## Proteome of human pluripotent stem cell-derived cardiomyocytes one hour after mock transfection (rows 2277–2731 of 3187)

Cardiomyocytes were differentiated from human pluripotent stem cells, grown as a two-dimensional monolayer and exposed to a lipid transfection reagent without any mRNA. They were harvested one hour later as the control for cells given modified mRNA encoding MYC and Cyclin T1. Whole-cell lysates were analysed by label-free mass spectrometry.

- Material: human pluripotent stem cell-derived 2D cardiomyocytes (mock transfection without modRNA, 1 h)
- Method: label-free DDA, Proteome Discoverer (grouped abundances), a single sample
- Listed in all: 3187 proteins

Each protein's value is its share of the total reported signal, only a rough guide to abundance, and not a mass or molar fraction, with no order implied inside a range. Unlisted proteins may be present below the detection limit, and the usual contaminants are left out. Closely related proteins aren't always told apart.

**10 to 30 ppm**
Mth938 domain-containing protein (AAMDC) [Q9H7C9]; ATP-binding cassette sub-family D member 3 (ABCD3) [P28288]; ATP-binding cassette sub-family F member 2 (ABCF2) [Q9UG63]; ATP-binding cassette sub-family F member 3 (ABCF3) [Q9NUQ8]; Phosphatidylserine lipase ABHD16A (ABHD16A) [O95870]; Active breakpoint cluster region-related protein (ABR) [Q12979]; BRISC complex subunit Abraxas 2 (ABRAXAS2) [Q15018]; Cytosolic acyl coenzyme A thioester hydrolase (ACOT7) [O00154]; Malonate--CoA ligase ACSF3, mitochondrial (ACSF3) [Q4G176]; Long-chain-fatty-acid--CoA ligase 4 (ACSL4) [O60488]; Actin-related protein 10 (ACTR10) [Q9NZ32]; Acylphosphatase-2 (ACYP2) [P14621]; Disintegrin and metalloproteinase domain-containing protein 10 (ADAM10) [O14672]; Adenylate cyclase type 5 (ADCY5) [O95622]; Activity-dependent neuroprotector homeobox protein (ADNP) [Q9H2P0]; 2-aminoethanethiol dioxygenase (ADO) [Q96SZ5]; Adipocyte enhancer-binding protein 1 (AEBP1) [Q8IUX7]; Actin filament-associated protein 1-like 1 (AFAP1L1) [Q8TED9]; Arf-GAP domain and FG repeat-containing protein 1 (AGFG1) [P52594]; Protein argonaute-2 (AGO2) [Q9UKV8]; Protein AHNAK2 (AHNAK2) [Q8IVF2]; Adenylate kinase isoenzyme 5 (AK5) [Q9Y6K8]; A-kinase anchor protein 8-like (AKAP8L) [Q9ULX6]; RAC-alpha serine/threonine-protein kinase (AKT1) [P31749].
Rabankyrin-5 (ANKFY1) [Q9P2R3]; Ankyrin repeat and MYND domain-containing protein 2 (ANKMY2) [Q8IV38]; ADP-ribosylation factor 5 (ARF5) [P84085]; Rho guanine nucleotide exchange factor 7 (ARHGEF7) [Q14155]; E3 ubiquitin-protein ligase ARIH2 (ARIH2) [O95376]; Protein ARK2N (ARK2N) [Q96B23]; Armadillo repeat-containing protein 1 (ARMC1) [Q9NVT9]; Splicing regulator ARVCF (ARVCF) [O00192]; Arginyl-tRNA--protein transferase 1 (ATE1) [O95260]; Ubiquitin-like-conjugating enzyme ATG3 (ATG3) [Q9NT62]; Endoplasmic reticulum transmembrane helix translocase (ATP13A1) [Q9HD20]; V-type proton ATPase subunit d 1 (ATP6V0D1) [P61421]; V-type proton ATPase subunit E 1 (ATP6V1E1) [P36543]; ATP synthase mitochondrial F1 complex assembly factor 1 (ATPAF1) [Q5TC12]; Ataxin-2 (ATXN2) [Q99700]; Beta-2-microglobulin (B2M) [P61769]; BRISC and BRCA1-A complex member 2 (BABAM2) [Q9NXR7]; Pre-mRNA-splicing factor SPF27 (BCAS2) [O75934]; Branched-chain alpha-ketoacid dehydrogenase kinase (BCKDK) [O14874]; Dehydrogenase/reductase SDR family member 6 (BDH2) [Q9BUT1]; Butyrophilin subfamily 2 member A1 (BTN2A1) [Q7KYR7]; UPF0598 protein C8orf82 (C8orf82) [Q6P1X6]; Cell adhesion molecule 4 (CADM4) [Q8NFZ8]; Calcium/calmodulin-dependent protein kinase type II subunit gamma (CAMK2G) [Q13555].
Zinc finger protein castor homolog 1 (CASZ1) [Q86V15]; Core-binding factor subunit beta (CBFB) [Q13951]; 3-oxoacyl-[acyl-carrier-protein] reductase (CBR4) [Q8N4T8]; Coiled-coil domain-containing protein 6 (CCDC6) [Q16204]; CCN family member 2 (CCN2) [P29279]; Serine/threonine-protein kinase MRCK beta (CDC42BPB) [Q9Y5S2]; Cadherin-11 (CDH11) [P55287]; CDK5 regulatory subunit-associated protein 3 (CDK5RAP3) [Q96JB5]; Phosphatidate cytidylyltransferase 2 (CDS2) [O95674]; Calcium homeostasis endoplasmic reticulum protein (CHERP) [Q8IWX8]; Cytosolic iron-sulfur assembly component 2B (CIAO2B) [Q9Y3D0]; ATP-dependent clpX-like chaperone, mitochondrial (CLPX) [O76031]; Carboxymethylenebutenolidase homolog (CMBL) [Q96DG6]; COX assembly mitochondrial protein homolog (CMC1) [Q7Z7K0]; Cytochrome c oxidase assembly factor 4 homolog, mitochondrial (COA4) [Q9NYJ1]; Cytochrome c oxidase assembly factor 5 (COA5) [Q86WW8]; Collagen alpha-2(I) chain (COL1A2) [P08123]; COMM domain-containing protein 2 (COMMD2) [Q86X83]; COP9 signalosome complex subunit 7b (COPS7B) [Q9H9Q2]; COP9 signalosome complex subunit 8 (COPS8) [Q99627]; NADPH-dependent 3-demethoxyubiquinone 3-hydroxylase, mitochondrial (COQ7) [Q99807]; Atypical kinase COQ8A, mitochondrial (COQ8A) [Q8NI60]; Cleavage stimulation factor subunit 2 (CSTF2) [P33240]; Procathepsin L (CTSL) [P07711].
Disheveled-associated activator of morphogenesis 1 (DAAM1) [Q9Y4D1]; Dynactin subunit 6 (DCTN6) [O00399]; ATP-dependent RNA helicase DDX50 (DDX50) [Q9BQ39]; Protein diaphanous homolog 1 (DIAPH1) [O60610]; Disks large-associated protein 4 (DLGAP4) [Q9Y2H0]; DnaJ homolog subfamily A member 4 (DNAJA4) [Q8WW22]; DnaJ homolog subfamily B member 1 (DNAJB1) [P25685]; DnaJ homolog subfamily B member 2 (DNAJB2) [P25686]; DnaJ homolog subfamily C member 10 (DNAJC10) [Q8IXB1]; DnaJ homolog subfamily C member 9 (DNAJC9) [Q8WXX5]; Zinc finger protein DPF3 (DPF3) [Q92784]; Developmentally-regulated GTP-binding protein 2 (DRG2) [P55039]; Dystrobrevin alpha (DTNA) [Q9Y4J8]; Endothelin-converting enzyme 1 (ECE1) [P42892]; Evolutionarily conserved signaling intermediate in Toll pathway, mitochondrial (ECSIT) [Q9BQ95]; EF-hand domain-containing protein D1 (EFHD1) [Q9BUP0]; Translation initiation factor eIF2B subunit epsilon (EIF2B5) [Q13144]; Enolase-phosphatase E1 (ENOPH1) [Q9UHY7]; Alpha-endosulfine (ENSA) [O43768]; Endoplasmic reticulum metallopeptidase 1 (ERMP1) [Q7Z2K6]; Persulfide dioxygenase ETHE1, mitochondrial (ETHE1) [O95571]; Exocyst complex component 1 (EXOC1) [Q9NV70]; Exocyst complex component 3 (EXOC3) [O60645]; Exocyst complex component 4 (EXOC4) [Q96A65].
Exocyst complex component 8 (EXOC8) [Q8IYI6]; Exosome complex component MTR3 (EXOSC6) [Q5RKV6]; Acyl-CoA 6-desaturase (FADS2) [O95864]; Protein FAM210A (FAM210A) [Q96ND0]; Squalene synthase (FDFT1) [P37268]; Fibroblast growth factor 1 (FGF1) [P05230]; FH1/FH2 domain-containing protein 3 (FHOD3) [Q2V2M9]; Protein farnesyltransferase subunit beta (FNTB) [P49356]; Polypeptide N-acetylgalactosaminyltransferase 2 (GALNT2) [Q10471]; Golgi-specific brefeldin A-resistance guanine nucleotide exchange factor 1 (GBF1) [Q92538]; 2-amino-3-ketobutyrate coenzyme A ligase, mitochondrial (GCAT) [O75600]; Gem-associated protein 5 (GEMIN5) [Q8TEQ6]; Ribosome-releasing factor 2, mitochondrial (GFM2) [Q969S9]; Gap junction alpha-1 protein (GJA1) [P17302]; Golgi-associated plant pathogenesis-related protein 1 (GLIPR2) [Q9H4G4]; Glutamate receptor ionotropic, kainate 4 (GRIK4) [Q16099]; General transcription factor IIF subunit 1 (GTF2F1) [P35269]; HBS1-like protein (HBS1L) [Q9Y450]; Hepatoma-derived growth factor-related protein 3 (HDGFL3) [Q9Y3E1]; Probable E3 ubiquitin-protein ligase HERC4 (HERC4) [Q5GLZ8]; Beta-hexosaminidase subunit alpha (HEXA) [P06865]; Porphobilinogen deaminase (HMBS) [P08397]; Immunoglobulin-binding protein 1 (IGBP1) [P78318]; Insulin-like growth factor 1 receptor (IGF1R) [P08069].
Protein Red (IK) [Q13123]; Importin-4 (IPO4) [Q8TEX9]; Junctophilin-1 (JPH1) [Q9HDC5]; Lysine-specific histone demethylase 1A (KDM1A) [O60341]; Kinesin-like protein KIF2A (KIF2A) [O00139]; Kinesin light chain 4 (KLC4) [Q9NSK0]; Endoribonuclease LACTB2 (LACTB2) [Q53H82]; Laminin subunit beta-2 (LAMB2) [P55268]; Ragulator complex protein LAMTOR3 (LAMTOR3) [Q9UHA4]; LanC-like protein 2 (LANCL2) [Q9NS86]; Lysocardiolipin acyltransferase 1 (LCLAT1) [Q6UWP7]; Leiomodin-1 (LMOD1) [P29536]; Endoplasmic reticulum junction formation protein lunapark (LNPK) [Q9C0E8]; U6 snRNA-associated Sm-like protein LSm3 (LSM3) [P62310]; U6 snRNA-associated Sm-like protein LSm7 (LSM7) [Q9UK45]; m-AAA protease-interacting protein 1, mitochondrial (MAIP1) [Q8WWC4]; Lysosomal alpha-mannosidase (MAN2B1) [O00754]; Beta-mannosidase (MANBA) [O00462]; Mitogen-activated protein kinase kinase kinase kinase 4 (MAP4K4) [O95819]; Midkine (MDK) [P21741]; Methyl-CpG-binding protein 2 (MECP2) [P51608]; Mitochondrial fission factor (MFF) [Q9GZY8]; Mitochondrial intermediate peptidase (MIPEP) [Q99797]; Alternative protein MKKS (MKKS) [Q9HB66].
ER membrane protein complex subunit 5 (MMGT1) [Q8N4V1]; MMS19 nucleotide excision repair protein homolog (MMS19) [Q96T76]; Mannose-P-dolichol utilization defect 1 protein (MPDU1) [O75352]; Methylthioribose-1-phosphate isomerase (MRI1) [Q9BV20]; Large ribosomal subunit protein uL23m (MRPL23) [Q16540]; Large ribosomal subunit protein bL33m (MRPL33) [O75394]; Large ribosomal subunit protein bL34m (MRPL34) [Q9BQ48]; Large ribosomal subunit protein mL40 (MRPL40) [Q9NQ50]; Large ribosomal subunit protein mL53 (MRPL53) [Q96EL3]; Large ribosomal subunit protein mL54 (MRPL54) [Q6P161]; Ribosome-recycling factor, mitochondrial (MRRF) [Q96E11]; RNA-binding protein Musashi homolog 2 (MSI2) [Q96DH6]; NADH-ubiquinone oxidoreductase chain 1 (MT-ND1) [P03886]; NADH-ubiquinone oxidoreductase chain 5 (MT-ND5) [P03915]; Metastasis-associated protein MTA1 (MTA1) [Q13330]; 5-formyltetrahydrofolate cyclo-ligase (MTHFS) [P49914]; Myb-binding protein 1A (MYBBP1A) [Q9BQG0]; Putative uncharacterized protein MYH16 (MYH16) [Q9H6N6]; Myosin light chain 5 (MYL5) [Q02045]; Myocardial zonula adherens protein (MYZAP) [P0CAP1]; NAD kinase 2, mitochondrial (NADK2) [Q4G0N4]; Alpha-N-acetylgalactosaminidase (NAGA) [P17050]; ATP-dependent (S)-NAD(P)H-hydrate dehydratase (NAXD) [Q8IW45]; BOS complex subunit NCLN (NCLN) [Q969V3].
NIF3-like protein 1 (NIF3L1) [Q9GZT8]; Nipped-B-like protein (NIPBL) [Q6KC79]; RNA cytosine C(5)-methyltransferase NSUN2 (NSUN2) [Q08J23]; N-terminal Xaa-Pro-Lys N-methyltransferase 1 (NTMT1) [Q9BV86]; Nuclear ubiquitous casein and cyclin-dependent kinase substrate 1 (NUCKS1) [Q9H1E3]; U8 snoRNA-decapping enzyme (NUDT16) [Q96DE0]; Bis(5'-nucleosyl)-tetraphosphatase [asymmetrical] (NUDT2) [P50583]; FMR1-interacting protein NUFIP2 (NUFIP2) [Q7Z417]; Nuclear pore complex protein Nup205 (NUP205) [Q92621]; Nuclear pore membrane glycoprotein 210 (NUP210) [Q8TEM1]; Nucleoporin NUP35 (NUP35) [Q8NFH5]; Nuclear pore complex protein Nup98-Nup96 (NUP98) [P52948]; tRNA N6-adenosine threonylcarbamoyltransferase (OSGEP) [Q9NPF4]; Succinyl-CoA:3-ketoacid coenzyme A transferase 1, mitochondrial (OXCT1) [P55809]; Prolyl 4-hydroxylase subunit alpha-1 (P4HA1) [P13674]; Serine/threonine-protein kinase PAK 4 (PAK4) [O96013]; Mitochondrial import inner membrane translocase subunit TIM16 (PAM16) [Q9Y3D7]; Pterin-4-alpha-carbinolamine dehydratase (PCBD1) [P61457]; Phosducin-like protein 3 (PDCL3) [Q9H2J4]; [Pyruvate dehydrogenase [acetyl-transferring]]-phosphatase 1, mitochondrial (PDP1) [Q9P0J1]; Protein pelota homolog (PELO) [Q9BRX2]; Peroxisomal membrane protein PEX14 (PEX14) [O75381]; Phosphorylase b kinase regulatory subunit beta (PHKB) [Q93100]; Phosphatidylinositol 5-phosphate 4-kinase type-2 gamma (PIP4K2C) [Q8TBX8].
Phospholipase B-like 1 (PLBD1) [Q6P4A8]; PI-PLC X domain-containing protein 3 (PLCXD3) [Q63HM9]; Pleckstrin homology domain-containing family A member 4 (PLEKHA4) [Q9H4M7]; Multifunctional procollagen lysine hydroxylase and glycosyltransferase LH3 (PLOD3) [O60568]; Plexin-B2 (PLXNB2) [O15031]; Polymerase delta-interacting protein 3 (POLDIP3) [Q9BY77]; DNA-directed RNA polymerases I, II, and III subunit RPABC3 (POLR2H) [P52434]; Serum paraoxonase/arylesterase 2 (PON2) [Q15165]; Liprin-beta-1 (PPFIBP1) [Q86W92]; Peptidyl-prolyl cis-trans isomerase C (PPIC) [P45877]; Periplakin (PPL) [O60437]; Protoporphyrinogen oxidase (PPOX) [P50336]; Serine/threonine-protein phosphatase PP1-gamma catalytic subunit (PPP1CC) [P36873]; Protein phosphatase 1 regulatory subunit 14B (PPP1R14B) [Q96C90]; Serine/threonine-protein phosphatase 2A 56 kDa regulatory subunit epsilon isoform (PPP2R5E) [Q16537]; Serine/threonine-protein phosphatase 4 regulatory subunit 1 (PPP4R1) [Q8TF05]; Serine/threonine-protein phosphatase 4 regulatory subunit 2 (PPP4R2) [Q9NY27]; PRA1 family protein 2 (PRAF2) [O60831]; Guanine nucleotide-exchange factor SEC12 (PREB) [Q9HCU5]; 5'-AMP-activated protein kinase catalytic subunit alpha-2 (PRKAA2) [P54646]; Protein kinase C iota type (PRKCI) [P41743]; U4/U6 small nuclear ribonucleoprotein Prp4 (PRPF4) [O43172]; PH and SEC7 domain-containing protein 3 (PSD3) [Q9NYI0]; PC4 and SFRS1-interacting protein (PSIP1) [O75475].
Prostaglandin reductase 2 (PTGR2) [Q8N8N7]; Protein tyrosine phosphatase type IVA 2 (PTP4A2) [Q12974]; Receptor-type tyrosine-protein phosphatase delta (PTPRD) [P23468]; Rab3 GTPase-activating protein non-catalytic subunit (RAB3GAP2) [Q9H2M9]; Rab GTPase-activating protein 1 (RABGAP1) [Q9Y3P9]; RNA guanine-N7 methyltransferase activating subunit (RAMAC) [Q9BTL3]; Ran-binding protein 6 (RANBP6) [O60518]; Ras-related protein Rap-2c (RAP2C) [Q9Y3L5]; RNA-binding protein 10 (RBM10) [P98175]; RNA-binding protein 12B (RBM12B) [Q8IXT5]; RNA-binding protein 15 (RBM15) [Q96T37]; RNA binding motif protein, X-linked-like-1 (RBMXL1) [Q96E39]; Protein RER1 (RER1) [O15258]; Rho-related GTP-binding protein RhoG (RHOG) [P84095]; Inactive tyrosine-protein kinase transmembrane receptor ROR1 (ROR1) [Q01973]; Regulation of nuclear pre-mRNA domain-containing protein 1B (RPRD1B) [Q9NQG5]; Ras-related GTP-binding protein A (RRAGA) [Q7L523]; U3 small nucleolar RNA-interacting protein 2 (RRP9) [O43818]; Ribosomal L1 domain-containing protein 1 (RSL1D1) [O76021]; Protein S100-A9 (S100A9) [P06702]; U4/U6.U5 tri-snRNP-associated protein 1 (SART1) [O43290]; N-terminal kinase-like protein (SCYL1) [Q96KG9]; Stromal cell-derived factor 2 (SDF2) [Q99470]; Methanethiol oxidase (SELENBP1) [Q13228].
Serpin B9 (SERPINB9) [P50453]; Splicing factor 3B subunit 4 (SF3B4) [Q15427]; Sideroflexin-4 (SFXN4) [Q6P4A7]; SH3 domain-binding glutamic acid-rich-like protein 3 (SH3BGRL3) [Q9H299]; Solute carrier family 12 member 7 (SLC12A7) [Q9Y666]; Sodium-dependent phosphate transporter 2 (SLC20A2) [Q08357]; Mitochondrial dicarboxylate carrier (SLC25A10) [Q9UBX3]; Choline transporter-like protein 2 (SLC44A2) [Q8IWA5]; Mothers against decapentaplegic homolog 2 (SMAD2) [Q15796]; Small acidic protein (SMAP) [O00193]; SWI/SNF-related matrix-associated actin-dependent regulator of chromatin subfamily A member 1 (SMARCA1) [P28370]; SWI/SNF-related matrix-associated actin-dependent regulator of chromatin subfamily E member 1 (SMARCE1) [Q969G3]; Synaptosomal-associated protein 29 (SNAP29) [O95721]; U5 small nuclear ribonucleoprotein 40 kDa protein (SNRNP40) [Q96DI7]; U1 small nuclear ribonucleoprotein C (SNRPC) [P09234]; Small nuclear ribonucleoprotein G (SNRPG) [P62308]; Vinexin (SORBS3) [O60504]; Sperm-associated antigen 7 (SPAG7) [O75391]; SLIT-ROBO Rho GTPase-activating protein 2 (SRGAP2) [O75044]; Double-stranded RNA-binding protein Staufen homolog 2 (STAU2) [Q9NUL3]; Stomatin (STOM) [P27105]; Syntaxin-12 (STX12) [Q86Y82]; Syntaxin-18 (STX18) [Q9P2W9]; Syntaxin-binding protein 3 (STXBP3) [O00186].
Switch-associated protein 70 (SWAP70) [Q9UH65]; Tubulin-specific chaperone cofactor E-like protein (TBCEL) [Q5QJ74]; Transcription elongation factor A protein 1 (TCEA1) [P23193]; Complex I assembly factor TIMMDC1, mitochondrial (TIMMDC1) [Q9NPL8]; Calcium load-activated calcium channel (TMCO1) [Q9UM00]; Protein kish-A (TMEM167A) [Q8TBQ9]; Transmembrane protein 201 (TMEM201) [Q5SNT2]; Cell cycle control protein 50A (TMEM30A) [Q9NV96]; Thymosin beta-10 (TMSB10) [P63313]; Toll-interacting protein (TOLLIP) [Q9H0E2]; DNA topoisomerase 2-beta (TOP2B) [Q02880]; Tumor protein D52 (TPD52) [P55327]; Thiopurine S-methyltransferase (TPMT) [P51580]; Trafficking protein particle complex subunit 3 (TRAPPC3) [O43617]; Tetratricopeptide repeat protein 19, mitochondrial (TTC19) [Q6DKK2]; Tubulin gamma-1 chain (TUBG1) [P23258]; Ubiquitin-conjugating enzyme E2 variant 2 (UBE2V2) [Q15819]; Ubiquitin-like protein 7 (UBL7) [Q96S82]; Ubiquilin-2 (UBQLN2) [Q9UHD9]; E3 ubiquitin-protein ligase UBR1 (UBR1) [Q8IWV7]; UBX domain-containing protein 1 (UBXN1) [Q04323]; Ubiquitin carboxyl-terminal hydrolase 15 (USP15) [Q9Y4E8]; Actin-binding protein WASF2 (WASF2) [Q9Y6W5]; Actin nucleation-promoting factor WASL (WASL) [O00401].
Serine/threonine-protein kinase WNK1 (WNK1) [Q9H4A3]; YTH domain-containing family protein 3 (YTHDF3) [Q7Z739]; Zinc finger CCCH domain-containing protein 14 (ZC3H14) [Q6PJT7]; Zinc finger CCCH domain-containing protein 15 (ZC3H15) [Q8WU90]; CAAX prenyl protease 1 homolog (ZMPSTE24) [O75844]; DBIRD complex subunit ZNF326 (ZNF326) [Q5BKZ1]; Protein zyg-11 homolog B (ZYG11B) [Q9C0D3].

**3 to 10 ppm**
Actin-binding LIM protein 3 (ABLIM3) [O94929]; Acyl-coenzyme A thioesterase 2, mitochondrial (ACOT2) [P49753]; 1-acyl-sn-glycerol-3-phosphate acyltransferase delta (AGPAT4) [Q9NRZ5]; DCC-interacting protein 13-alpha (APPL1) [Q9UKG1]; cAMP-regulated phosphoprotein 19 (ARPP19) [P56211]; Activating signal cointegrator 1 complex subunit 3 (ASCC3) [Q8N3C0]; V-type proton ATPase subunit H (ATP6V1H) [Q9UI12]; Bcl-2 homologous antagonist/killer (BAK1) [Q16611]; Breast cancer anti-estrogen resistance protein 1 (BCAR1) [P56945].
Ester hydrolase C11orf54 (C11orf54) [Q9H0W9]; Probable cysteine--tRNA ligase, mitochondrial (CARS2) [Q9HA77]; Catalase (CAT) [P04040]; Cystathionine beta-synthase (CBS) [P35520]; Coiled-coil and C2 domain-containing protein 1A (CC2D1A) [Q6P1N0]; Coiled-coil domain-containing protein 8 (CCDC8) [Q9H0W5]; CCN family member 1 (CCN1) [O00622]; Cdc42 effector protein 3 (CDC42EP3) [Q9UKI2]; CDKN2A-interacting protein (CDKN2AIP) [Q9NXV6].
Centromere protein V (CENPV) [Q7Z7K6]; Centrin-2 (CETN2) [P41208]; Cilia- and flagella-associated protein 20 (CFAP20) [Q9Y6A4]; Charged multivesicular body protein 6 (CHMP6) [Q96FZ7]; CLIP-associating protein 1 (CLASP1) [Q7Z460]; CLIP-associating protein 2 (CLASP2) [O75122]; COX assembly mitochondrial protein 2 homolog (CMC2) [Q9NRP2]; Cx9C motif-containing protein 4 (CMC4) [P56277]; Cytochrome c oxidase assembly factor 7 (COA7) [Q96BR5].
Collagen alpha-1(II) chain (COL2A1) [P02458]; COMM domain-containing protein 8 (COMMD8) [Q9NX08]; Ubiquinone biosynthesis O-methyltransferase, mitochondrial (COQ3) [Q9NZJ6]; Cleavage and polyadenylation specificity factor subunit 3 (CPSF3) [Q9UKF6]; Cleavage stimulation factor subunit 3 (CSTF3) [Q12996]; Catenin alpha-2 (CTNNA2) [P26232]; CTP synthase 2 (CTPS2) [Q9NRF8]; DDB1- and CUL4-associated factor 7 (DCAF7) [P61962]; DDB1- and CUL4-associated factor 8 (DCAF8) [Q5TAQ9].
Dephospho-CoA kinase domain-containing protein (DCAKD) [Q8WVC6]; m7GpppX diphosphatase (DCPS) [Q96C86]; dCTP pyrophosphatase 1 (DCTPP1) [Q9H773]; ATP-dependent RNA helicase DDX18 (DDX18) [Q9NVP1]; DnaJ homolog subfamily A member 3, mitochondrial (DNAJA3) [Q96EY1]; Dolichol-phosphate mannosyltransferase subunit 3 (DPM3) [Q9P2X0]; EH domain-containing protein 2 (EHD2) [Q9NZN4]; Eukaryotic translation initiation factor 4E type 2 (EIF4E2) [O60573]; Endoplasmic reticulum membrane protein complex subunit 7 (EMC7) [Q9NPA0].
Transcription and mRNA export factor ENY2 (ENY2) [Q9NPA8]; Ephrin type-B receptor 3 (EPHB3) [P54753]; Ergosterol biosynthetic protein 28 homolog (ERG28) [Q9UKR5]; Endoplasmic reticulum-Golgi intermediate compartment protein 3 (ERGIC3) [Q9Y282]; Extended synaptotagmin-2 (ESYT2) [A0FGR8]; FAS-associated factor 2 (FAF2) [Q96CS3]; Frataxin, mitochondrial (FXN) [Q16595]; ARF GTPase-activating protein GIT2 (GIT2) [Q14161]; Glomulin (GLMN) [Q92990].
Glutamine synthetase (GLUL) [P15104]; Golgin subfamily A member 3 (GOLGA3) [Q08378]; GPI-anchor transamidase component GPAA1 (GPAA1) [O43292]; Glutathione S-transferase theta-2B (GSTT2B) [P0CG30]; Histone H3.2 (H3C15) [Q71DI3]; Potassium/sodium hyperpolarization-activated cyclic nucleotide-gated channel 4 (HCN4) [Q9Y3Q4]; Protein HEXIM1 (HEXIM1) [O94992]; Adenosine 5'-monophosphoramidase HINT3 (HINT3) [Q9NQE9]; High mobility group nucleosome-binding domain-containing protein 5 (HMGN5) [P82970].
Hsp70-binding protein 1 (HSPBP1) [Q9NZL4]; Integrin beta-5 (ITGB5) [P18084]; L-2-hydroxyglutarate dehydrogenase, mitochondrial (L2HGDH) [Q9H9P8]; Trans-3-hydroxy-L-proline dehydratase (L3HYPDH) [Q96EM0]; La-related protein 7 (LARP7) [Q4G0J3]; Low-density lipoprotein receptor (LDLR) [P01130]; DNA ligase 3 (LIG3) [P49916]; Lysyl oxidase homolog 2 (LOXL2) [Q9Y4K0]; Lipopolysaccharide-responsive and beige-like anchor protein (LRBA) [P50851].
U6 snRNA-associated Sm-like protein LSm1 (LSM1) [O15116]; U6 snRNA-associated Sm-like protein LSm2 (LSM2) [Q9Y333]; Leucine zipper protein 1 (LUZP1) [Q86V48]; Membrane-associated guanylate kinase, WW and PDZ domain-containing protein 1 (MAGI1) [Q96QZ7]; Microtubule-associated protein 1A (MAP1A) [P78559]; Myc-associated zinc finger protein (MAZ) [P56270]; Muscleblind-like protein 1 (MBNL1) [Q9NR56]; Calcium uniporter protein, mitochondrial (MCU) [Q8NE86]; Migration and invasion enhancer 1 (MIEN1) [Q9BRT3].
Double-strand break repair protein MRE11 (MRE11) [P49959]; Large ribosomal subunit protein mL42 (MRPL42) [Q9Y6G3]; Metastasis-associated protein MTA2 (MTA2) [O94776]; Poly(A) RNA polymerase, mitochondrial (MTPAP) [Q9NVV4]; Myosin-1 (MYH1) [P12882]; Myosin-4 (MYH4) [Q9Y623]; Unconventional myosin-Ib (MYO1B) [O43795]; Ribosome quality control complex subunit NEMF (NEMF) [O60524]; Tumor necrosis factor receptor superfamily member 16 (NGFR) [P08138].
Nucleoside diphosphate kinase, mitochondrial (NME4) [O00746]; Ribosyldihydronicotinamide dehydrogenase [quinone] (NQO2) [P16083]; Cytosolic Fe-S cluster assembly factor NUBP2 (NUBP2) [Q9Y5Y2]; Protein kinase C and casein kinase substrate in neurons protein 3 (PACSIN3) [Q9UKS6]; Protein PAXX (PAXX) [Q9BUH6]; Lymphokine-activated killer T-cell-originated protein kinase (PBK) [Q96KB5]; 6-phosphofructo-2-kinase/fructose-2,6-bisphosphatase 2 (PFKFB2) [O60825]; Glucose 1,6-bisphosphate synthase (PGM2L1) [Q6PCE3]; PHD finger-like domain-containing protein 5A (PHF5A) [Q7RTV0].
PHD finger protein 6 (PHF6) [Q8IWS0]; Pleckstrin homology-like domain family B member 1 (PHLDB1) [Q86UU1]; GPI-anchor transamidase component PIGS (PIGS) [Q96S52]; GPI-anchor transamidase component PIGT (PIGT) [Q969N2]; Phosphatidylinositol 3-kinase regulatory subunit alpha (PIK3R1) [P27986]; Serine/threonine-protein kinase N2 (PKN2) [Q16513]; 1-phosphatidylinositol 4,5-bisphosphate phosphodiesterase gamma-1 (PLCG1) [P19174]; Pleckstrin homology domain-containing family A member 1 (PLEKHA1) [Q9HB21]; Plexin-A1 (PLXNA1) [Q9UIW2].
Probable thioesterase PNKD (PNKD) [Q8N490]; Nuclear inhibitor of protein phosphatase 1 (PPP1R8) [Q12972]; Palmitoyl-protein thioesterase 1 (PPT1) [P50897]; Peptidyl-tRNA hydrolase 2, mitochondrial (PTRH2) [Q9Y3E5]; Ras-related protein Rab-13 (RAB13) [P51153]; Ras-related protein Rab-35 (RAB35) [Q15286]; Rab3 GTPase-activating protein catalytic subunit (RAB3GAP1) [Q15042]; Ras-related protein Rab-5A (RAB5A) [P20339]; Rab GTPase-activating protein 1-like (RABGAP1L) [Q5R372].
Geranylgeranyl transferase type-2 subunit alpha (RABGGTA) [Q92696]; mRNA export factor RAE1 (RAE1) [P78406]; RNA-binding protein 26 (RBM26) [Q5T8P6]; RNA-binding protein with multiple splicing 2 (RBPMS2) [Q6ZRY4]; E3 ubiquitin-protein ligase RNF14 (RNF14) [Q9UBS8]; RRP12-like protein (RRP12) [Q5JTH9]; Scaffold attachment factor B2 (SAFB2) [Q14151]; Protein Smaug homolog 1 (SAMD4A) [Q9UPU9]; SH3 domain-binding glutamic acid-rich-like protein 2 (SH3BGRL2) [Q9UJC5].
NAD-dependent protein deacylase sirtuin-5, mitochondrial (SIRT5) [Q9NXA8]; Stromal membrane-associated protein 1 (SMAP1) [Q8IYB5]; SWI/SNF complex subunit SMARCC1 (SMARCC1) [Q92922]; SPARC (SPARC) [P09486]; A-kinase anchor protein SPHKAP (SPHKAP) [Q2M3C7]; Serine/arginine-rich splicing factor 11 (SRSF11) [Q05519]; E3 ubiquitin-protein ligase CHIP (STUB1) [Q9UNE7]; Syntaxin-binding protein 2 (STXBP2) [Q15833]; TGF-beta-activated kinase 1 and MAP3K7-binding protein 1 (TAB1) [Q15750].
TBC1 domain family member 13 (TBC1D13) [Q9NVG8]; Transducin beta-like protein 2 (TBL2) [Q9Y4P3]; Transcription elongation factor A protein-like 3 (TCEAL3) [Q969E4]; Testis-expressed protein 10 (TEX10) [Q9NXF1]; Transmembrane protein 33 (TMEM33) [P57088]; Protein O-mannosyl-transferase TMTC3 (TMTC3) [Q6ZXV5]; TOM1-like protein 2 (TOM1L2) [Q6ZVM7]; Mitochondrial import receptor subunit TOM34 (TOMM34) [Q15785]; Torsin-1A-interacting protein 2 (TOR1AIP2) [Q8NFQ8].
TRAF-type zinc finger domain-containing protein 1 (TRAFD1) [O14545]; Ubiquitin-conjugating enzyme E2 E2 (UBE2E2) [Q96LR5]; Ubiquitin-conjugating enzyme E2 H (UBE2H) [P62256]; UBX domain-containing protein 4 (UBXN4) [Q92575]; Ubiquitin carboxyl-terminal hydrolase isozyme L5 (UCHL5) [Q9Y5K5]; UDP-glucose:glycoprotein glucosyltransferase 2 (UGGT2) [Q9NYU1]; Ubiquinol-cytochrome c reductase complex assembly factor 1 (UQCC1) [Q9NVA1]; Unhealthy ribosome biogenesis protein 2 homolog (URB2) [Q14146]; Ubiquitin carboxyl-terminal hydrolase 10 (USP10) [Q14694].
Vitamin K epoxide reductase complex subunit 1-like protein 1 (VKORC1L1) [Q8N0U8]; von Willebrand factor A domain-containing protein 5A (VWA5A) [O00534]; WASH complex subunit 2C (WASHC2C) [Q9Y4E1]; Ribosome biogenesis protein WDR12 (WDR12) [Q9GZL7]; Wolframin (WFS1) [O76024]; Zinc finger CCCH domain-containing protein 18 (ZC3H18) [Q86VM9]; BUB3-interacting and GLEBS motif-containing protein ZNF207 (ZNF207) [O43670].